## Proteome of mock-infected human A549-hACE2 lung epithelial cells treated with DMSO (rows 1–239 of 6706)

A549 is a human lung adenocarcinoma line with alveolar epithelial features. Here it was engineered to express ACE2, the receptor SARS-CoV-2 uses to enter cells. These cells were mock-infected and given DMSO, the vehicle for the G9a inhibitor used elsewhere in the study, so they serve as the uninfected, untreated baseline.

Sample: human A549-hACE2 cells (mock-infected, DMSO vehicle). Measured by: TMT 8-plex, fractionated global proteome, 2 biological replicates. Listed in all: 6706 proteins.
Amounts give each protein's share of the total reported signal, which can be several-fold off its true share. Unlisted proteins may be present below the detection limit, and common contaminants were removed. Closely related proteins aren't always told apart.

1. PLEC (Plectin) [0.68%]
2. KRT8 (Keratin, type II cytoskeletal 8) [0.57%]
3. AHNAK (Neuroblast differentiation-associated protein AHNAK) [0.53%]
4. FLNA (Filamin-A) [0.5%]
5. KRT18 (Keratin, type I cytoskeletal 18) [0.45%]
6. PKM (Pyruvate kinase PKM) [0.41%]
7. ACTG1 (Actin, cytoplasmic 2) [0.4%]
8. ALDH1A1 (Aldehyde dehydrogenase 1A1) [0.4%]
9. MYH9 (Myosin-9) [0.39%]
10. FLNB (Filamin-B) [0.37%]
11. DYNC1H1 (Cytoplasmic dynein 1 heavy chain 1) [0.36%]
12. PRKDC (DNA-dependent protein kinase catalytic subunit) [0.34%]
13. ACTN4 (Alpha-actinin-4) [0.34%]
14. FASN (Fatty acid synthase) [0.32%]
15. ENO1 (Alpha-enolase) [0.31%]
16. SPTAN1 (Spectrin alpha chain, non-erythrocytic 1) [0.3%]
17. CPS1 (Carbamoyl-phosphate synthase [ammonia], mitochondrial) [0.29%]
18. GAPDH (Glyceraldehyde-3-phosphate dehydrogenase) [0.28%]
19. TLN1 (Talin-1) [0.25%]
20. SPTBN1 (Spectrin beta chain, non-erythrocytic 1) [0.25%]
21. CLTC (Clathrin heavy chain 1) [0.24%]
22. AHNAK2 (Protein AHNAK2) [0.24%]
23. MYOF (Myoferlin) [0.23%]
24. HSP90AB1 (Heat shock protein HSP 90-beta) [0.23%]
25. ANXA1 (Annexin A1) [0.22%]
26. ANXA2/ANXA2P2 (Annexin A2) [0.22%]
27. VIM (Vimentin) [0.22%]
28. TKT (Transketolase) [0.21%]
29. VCP (Transitional endoplasmic reticulum ATPase) [0.21%]
30. HSPA8 (Heat shock cognate 71 kDa protein) [0.21%]
31. EEF1A1/EEF1A1P5 (Elongation factor 1-alpha 1) [0.21%]
32. G6PD (Glucose-6-phosphate 1-dehydrogenase) [0.21%]
33. IQGAP1 (Ras GTPase-activating-like protein IQGAP1) [0.2%]
34. HSPD1 (60 kDa heat shock protein, mitochondrial) [0.2%]
35. ACLY (ATP-citrate synthase) [0.19%]
36. TUBB4B (Tubulin beta-4B chain) [0.19%]
37. EEF2 (Elongation factor 2) [0.19%]
38. VCL (Vinculin) [0.18%]
39. GCN1 (Stalled ribosome sensor GCN1) [0.18%]
40. LRPPRC (Leucine-rich PPR motif-containing protein, mitochondrial) [0.18%]
41. TUBA1B (Tubulin alpha-1B chain) [0.18%]
42. AKR1C3 (Aldo-keto reductase family 1 member C3) [0.18%]
43. KRT7 (Keratin, type II cytoskeletal 7) [0.17%]
44. PGK1 (Phosphoglycerate kinase 1) [0.17%]
45. HSP90B1 (Endoplasmin) [0.17%]
46. HSPA9 (Stress-70 protein, mitochondrial) [0.16%]
47. LMNA (Prelamin-A/C) [0.16%]
48. ALDOA (Fructose-bisphosphate aldolase A) [0.16%]
49. MACF1 (Microtubule actin crosslinking factor 1) [0.15%]
50. GPI (Glucose-6-phosphate isomerase) [0.15%]
51. HSPA4 (Heat shock 70 kDa protein 4) [0.14%]
52. EPRS1 (Bifunctional glutamate/proline--tRNA ligase) [0.14%]
53. HSPA5 (Endoplasmic reticulum chaperone BiP) [0.14%]
54. PGD (6-phosphogluconate dehydrogenase, decarboxylating) [0.14%]
55. ANXA4 (Annexin A4) [0.14%]
56. NCL (Nucleolin) [0.14%]
57. MTHFD1 (C-1-tetrahydrofolate synthase, cytoplasmic) [0.13%]
58. KTN1 (Kinectin) [0.13%]
59. MAP1B (Microtubule-associated protein 1B) [0.13%]
60. P4HB (Protein disulfide-isomerase) [0.13%]
61. MSN (Moesin) [0.13%]
62. ATP2A2 (Sarcoplasmic/endoplasmic reticulum calcium ATPase 2) [0.13%]
63. UBA1 (Ubiquitin-like modifier-activating enzyme 1) [0.13%]
64. STIP1 (Stress-induced-phosphoprotein 1) [0.13%]
65. TPR (Nucleoprotein TPR) [0.13%]
66. TPI1 (Triosephosphate isomerase) [0.13%]
67. UGDH (UDP-glucose 6-dehydrogenase) [0.13%]
68. PFKP (ATP-dependent 6-phosphofructokinase, platelet type) [0.13%]
69. HSP90AA1 (Heat shock protein HSP 90-alpha) [0.12%]
70. LDHA (L-lactate dehydrogenase A chain) [0.12%]
71. PDIA4 (Protein disulfide-isomerase A4) [0.12%]
72. NUMA1 (Nuclear mitotic apparatus protein 1) [0.12%]
73. PRPF8 (Pre-mRNA-processing-splicing factor 8) [0.12%]
74. ATP5F1A (ATP synthase F(1) complex subunit alpha, mitochondrial) [0.12%]
75. TGM2 (Protein-glutamine gamma-glutamyltransferase 2) [0.12%]
76. AKR1B10 (Aldo-keto reductase family 1 member B10) [0.12%]
77. CFL1 (Cofilin-1) [0.12%]
78. RANBP2 (E3 SUMO-protein ligase RanBP2) [0.12%]
79. CCT5 (T-complex protein 1 subunit epsilon) [0.12%]
80. HNRNPU (Heterogeneous nuclear ribonucleoprotein U) [0.12%]
81. HNRNPA2B1 (Heterogeneous nuclear ribonucleoproteins A2/B1) [0.12%]
82. NPM1 (Nucleophosmin) [0.12%]
83. YWHAE (14-3-3 protein epsilon) [0.12%]
84. PRDX1 (Peroxiredoxin-1) [0.11%]
85. GOLGB1 (Golgin subfamily B member 1) [0.11%]
86. GDI2 (Rab GDP dissociation inhibitor beta) [0.11%]
87. HADHA (Trifunctional enzyme subunit alpha, mitochondrial) [0.11%]
88. DSP (Desmoplakin) [0.11%]
89. HNRNPM (Heterogeneous nuclear ribonucleoprotein M) [0.11%]
90. UBR4 (E3 ubiquitin-protein ligase UBR4) [0.11%]
91. RRBP1 (Ribosome-binding protein 1) [0.11%]
92. PDCD6IP (Programmed cell death 6-interacting protein) [0.11%]
93. MAP4 (Microtubule-associated protein 4) [0.11%]
94. HUWE1 (E3 ubiquitin-protein ligase HUWE1) [0.11%]
95. AKAP12 (A-kinase anchor protein 12) [0.11%]
96. CCT8 (T-complex protein 1 subunit theta) [0.11%]
97. TXNRD1 (Thioredoxin reductase 1, cytoplasmic) [0.11%]
98. RNF213 (E3 ubiquitin-protein ligase RNF213) [0.11%]
99. HSPA1B/HSPA1A (Heat shock 70 kDa protein 1B) [0.11%]
100. SNRNP200 (U5 small nuclear ribonucleoprotein 200 kDa helicase) [0.11%]
101. PDIA3 (Protein disulfide-isomerase A3) [0.11%]
102. ACTN1 (Alpha-actinin-1) [0.11%]
103. PLS3 (Plastin-3) [0.11%]
104. EIF4A1 (Eukaryotic initiation factor 4A-I) [0.11%]
105. TFRC (Transferrin receptor protein 1) [0.11%]
106. CANX (Calnexin) [0.11%]
107. PYGB (Glycogen phosphorylase, brain form) [0.1%]
108. PFN1 (Profilin-1) [0.1%]
109. ACE2 (Angiotensin-converting enzyme 2) [0.1%]
110. DHX9 (ATP-dependent RNA helicase A) [0.1%]
111. MVP (Major vault protein) [0.1%]
112. MYH10 (Myosin-10) [0.1%]
113. AARS1 (Alanine--tRNA ligase, cytoplasmic) [0.1%]
114. H2BC4/H2BC12/H2BC15/… (Histone H2B type 1-C/E/F/G/I) [0.099%]
115. SND1 (Staphylococcal nuclease domain-containing protein 1) [0.098%]
116. DDX5 (Probable ATP-dependent RNA helicase DDX5) [0.098%]
117. LDHB (L-lactate dehydrogenase B chain) [0.097%]
118. KIF5B (Kinesin-1 heavy chain) [0.097%]
119. ATP5F1B (ATP synthase F(1) complex subunit beta, mitochondrial) [0.097%]
120. CCT3 (T-complex protein 1 subunit gamma) [0.096%]
121. USP9X (Ubiquitin carboxyl-terminal hydrolase 9X) [0.096%]
122. IMMT (MICOS complex subunit MIC60) [0.095%]
123. PABPC1/PABPC3 (Polyadenylate-binding protein 1) [0.095%]
124. TAGLN2 (Transgelin-2) [0.095%]
125. CKAP5 (Cytoskeleton-associated protein 5) [0.094%]
126. EIF3A (Eukaryotic translation initiation factor 3 subunit A) [0.094%]
127. COPA (Coatomer subunit alpha) [0.094%]
128. MKI67 (Proliferation marker protein Ki-67) [0.093%]
129. MDH2 (Malate dehydrogenase, mitochondrial) [0.092%]
130. ACACA (Acetyl-CoA carboxylase 1) [0.092%]
131. CCT2 (T-complex protein 1 subunit beta) [0.092%]
132. CTNNA1 (Catenin alpha-1) [0.092%]
133. PPIA (Peptidyl-prolyl cis-trans isomerase A) [0.092%]
134. EIF4G1 (Eukaryotic translation initiation factor 4 gamma 1) [0.092%]
135. SYNE2 (Nesprin-2) [0.091%]
136. TCP1 (T-complex protein 1 subunit alpha) [0.091%]
137. GSTP1 (Glutathione S-transferase P) [0.091%]
138. CAND1 (Cullin-associated NEDD8-dissociated protein 1) [0.09%]
139. XRCC5 (X-ray repair cross-complementing protein 5) [0.089%]
140. CCT4 (T-complex protein 1 subunit delta) [0.089%]
141. H4C1 (Histone H4) [0.088%]
142. TARS1 (Threonine--tRNA ligase 1, cytoplasmic) [0.088%]
143. KPNB1 (Importin subunit beta-1) [0.088%]
144. AKR1C1 (Aldo-keto reductase family 1 member C1) [0.088%]
145. HNRNPK (Heterogeneous nuclear ribonucleoprotein K) [0.087%]
146. SLC3A2 (Amino acid transporter heavy chain SLC3A2) [0.087%]
147. ATP1A1 (Sodium/potassium-transporting ATPase subunit alpha-1) [0.086%]
148. CAD (Multifunctional protein CAD) [0.086%]
149. CSE1L (Exportin-2) [0.086%]
150. TUFM (Elongation factor Tu, mitochondrial) [0.085%]
151. TOP2B (DNA topoisomerase 2-beta) [0.085%]
152. ATIC (Bifunctional purine biosynthesis protein ATIC) [0.084%]
153. STAT1 (Signal transducer and activator of transcription 1-alpha/beta) [0.084%]
154. PARP1 (Poly [ADP-ribose] polymerase 1) [0.084%]
155. ANXA5 (Annexin A5) [0.083%]
156. EEF1D (Elongation factor 1-delta) [0.083%]
157. IARS1 (Isoleucine--tRNA ligase, cytoplasmic) [0.083%]
158. IDH1 (Isocitrate dehydrogenase [NADP] cytoplasmic) [0.083%]
159. RPL4 (Large ribosomal subunit protein uL4) [0.082%]
160. HNRNPA1/HNRNPA1L3/HNRNPA1L2 (Heterogeneous nuclear ribonucleoprotein A1) [0.081%]
161. CAST (Calpastatin) [0.081%]
162. DDX3X (ATP-dependent RNA helicase DDX3X) [0.081%]
163. HNRNPC (Heterogeneous nuclear ribonucleoprotein C) [0.08%]
164. ILF3 (Interleukin enhancer-binding factor 3) [0.08%]
165. VDAC1 (Non-selective voltage-gated ion channel VDAC1) [0.08%]
166. CLIP1 (CAP-Gly domain-containing linker protein 1) [0.08%]
167. HDLBP (Vigilin) [0.08%]
168. SLC25A5 (ADP/ATP translocase 2) [0.079%]
169. NME2 (Nucleoside diphosphate kinase B) [0.079%]
170. IPO5 (Importin-5) [0.078%]
171. XRCC6 (X-ray repair cross-complementing protein 6) [0.078%]
172. SFPQ (Splicing factor, proline- and glutamine-rich) [0.078%]
173. YWHAZ (14-3-3 protein zeta/delta) [0.078%]
174. PSMC2 (26S proteasome regulatory subunit 7) [0.078%]
175. LARS1 (Leucine--tRNA ligase, cytoplasmic) [0.077%]
176. LMNB1 (Lamin-B1) [0.077%]
177. DPYSL2 (Dihydropyrimidinase-related protein 2) [0.077%]
178. MYO1C (Unconventional myosin-Ic) [0.076%]
179. AHCY (Adenosylhomocysteinase) [0.075%]
180. ACO2 (Aconitate hydratase, mitochondrial) [0.075%]
181. NONO (Non-POU domain-containing octamer-binding protein) [0.075%]
182. CCT7 (T-complex protein 1 subunit eta) [0.075%]
183. ALDH3A1 (Aldehyde dehydrogenase, dimeric NADP-preferring) [0.075%]
184. RARS1 (Arginine--tRNA ligase, cytoplasmic) [0.074%]
185. DDB1 (DNA damage-binding protein 1) [0.074%]
186. HNRNPH1 (Heterogeneous nuclear ribonucleoprotein H) [0.073%]
187. SMC1A (Structural maintenance of chromosomes protein 1A) [0.073%]
188. LTA4H (Leukotriene A-4 hydrolase) [0.073%]
189. PSMC3 (26S proteasome regulatory subunit 6A) [0.072%]
190. PSMD2 (26S proteasome non-ATPase regulatory subunit 2) [0.072%]
191. PSMD1 (26S proteasome non-ATPase regulatory subunit 1) [0.072%]
192. MUC5B (Mucin-5B) [0.072%]
193. PCNA (Proliferating cell nuclear antigen) [0.071%]
194. SUPT16H (FACT complex subunit SPT16) [0.071%]
195. TRIM28 (Transcription intermediary factor 1-beta) [0.07%]
196. AKR1B1 (Aldo-keto reductase family 1 member B1) [0.07%]
197. NPEPPS (Puromycin-sensitive aminopeptidase) [0.07%]
198. ITGB1 (Integrin beta-1) [0.07%]
199. CBR1 (Carbonyl reductase [NADPH] 1) [0.07%]
200. RPS3 (Small ribosomal subunit protein uS3) [0.069%]
201. XPO1 (Exportin-1) [0.069%]
202. RPL3 (Large ribosomal subunit protein uL3) [0.069%]
203. TRAP1 (Heat shock protein 75 kDa, mitochondrial) [0.069%]
204. HNRNPR (Heterogeneous nuclear ribonucleoprotein R) [0.069%]
205. EZR (Ezrin) [0.069%]
206. OGDH (2-oxoglutarate dehydrogenase complex component E1) [0.068%]
207. AIFM1 (Apoptosis-inducing factor 1, mitochondrial) [0.068%]
208. PA2G4 (Proliferation-associated protein 2G4) [0.068%]
209. GOT2 (Aspartate aminotransferase, mitochondrial) [0.068%]
210. VDAC2 (Non-selective voltage-gated ion channel VDAC2) [0.068%]
211. TMPO (Lamina-associated polypeptide 2, isoform alpha) [0.068%]
212. HSPH1 (Heat shock protein 105 kDa) [0.067%]
213. SMC2 (Structural maintenance of chromosomes protein 2) [0.067%]
214. SYNCRIP (Heterogeneous nuclear ribonucleoprotein Q) [0.067%]
215. CCT6A (T-complex protein 1 subunit zeta) [0.067%]
216. GART (Trifunctional purine biosynthetic protein adenosine-3) [0.067%]
217. PPP2R1A (Serine/threonine-protein phosphatase 2A 65 kDa regulatory subunit A alpha isoform) [0.067%]
218. MCM3 (DNA replication licensing factor MCM3) [0.067%]
219. FKBP4 (Peptidyl-prolyl cis-trans isomerase FKBP4) [0.067%]
220. CALR (Calreticulin) [0.067%]
221. DDX21 (Nucleolar RNA helicase 2) [0.067%]
222. PDIA6 (Protein disulfide-isomerase A6) [0.066%]
223. NQO1 (NAD(P)H dehydrogenase [quinone] 1) [0.066%]
224. ASPH (Aspartyl/asparaginyl beta-hydroxylase) [0.066%]
225. CAP1 (Adenylyl cyclase-associated protein 1) [0.066%]
226. RPN1 (Dolichyl-diphosphooligosaccharide--protein glycosyltransferase subunit 1) [0.066%]
227. VPS35 (Vacuolar protein sorting-associated protein 35) [0.065%]
228. UTRN (Utrophin) [0.065%]
229. SF3B1 (Splicing factor 3B subunit 1) [0.065%]
230. COPB2 (Coatomer subunit beta') [0.065%]
231. TPM3 (Tropomyosin 3) [0.065%]
232. WDR1 (WD repeat-containing protein 1) [0.065%]
233. PGAM1 (Phosphoglycerate mutase 1) [0.065%]
234. GANAB (Neutral alpha-glucosidase AB) [0.064%]
235. COPB1 (Coatomer subunit beta) [0.064%]
236. VPS13C (Intermembrane lipid transfer protein VPS13C) [0.064%]
237. KYNU (Kynureninase) [0.064%]
238. RAD50 (DNA repair protein RAD50) [0.064%]
239. TUBB (Tubulin beta chain) [0.064%]

The top of the list is structural and metabolic: plectin, filamins, AHNAK and the simple-epithelial keratins 8, 18 and 7, alongside glycolytic enzymes. ALDH1A1, AKR1C3, G6PD and CPS1 also rank highly, which fits A549, a line known for strong expression of detoxifying and NRF2-driven enzymes and of CPS1.